## Antibiotic cocktail versus plain water: lung metabolites in air-exposed mice (Mus musculus, positive ion mode)

Male C57BL/6J mice drank water with ampicillin, neomycin, metronidazole and vancomycin, or plain water, for two weeks. This cocktail largely eliminates the gut microbiota. Both groups then breathed ambient air for three hours, and lungs were collected a day later for positive-mode LC-MS/MS profiling.

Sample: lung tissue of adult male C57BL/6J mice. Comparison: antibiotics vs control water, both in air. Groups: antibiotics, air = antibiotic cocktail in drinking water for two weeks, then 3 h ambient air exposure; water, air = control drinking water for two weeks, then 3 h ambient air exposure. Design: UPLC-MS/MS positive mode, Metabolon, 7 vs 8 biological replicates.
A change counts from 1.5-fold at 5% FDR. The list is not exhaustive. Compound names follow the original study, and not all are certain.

Of 154 compounds tested, 1 was higher and 11 lower in “antibiotics, air” than in “water, air”.

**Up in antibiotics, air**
Corticosterone: 2.8×, q=0.02.

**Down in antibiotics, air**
Methyl glucopyranoside: 2.8×, q=0.0001; gamma-Glutamylglutamic acid: 2.1×, q=0.008; gamma-Glutamylglutamine: 2×, q=0.005; Phenylacetylglycine: 1.9×, q=0.01; gamma-Glutamylalanine: 1.8×, q=0.008; gamma-Glutamylmethionine: 1.8×, q=0.01; Imidazolelactic acid: 1.6×, q=0.008; Stachydrine: 1.6×, q=0.008; Pyroglutamine (tentative): 1.6×, q=0.008; Homostachydrine (tentative): 1.5×, q=0.04.

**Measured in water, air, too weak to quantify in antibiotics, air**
Indolepropionic acid: 8/8 replicates.

Indolepropionic acid, which gut bacteria make from tryptophan, is not detected in antibiotic-treated lungs. Phenylacetylglycine, the host conjugate of bacterial phenylacetate, is also lower.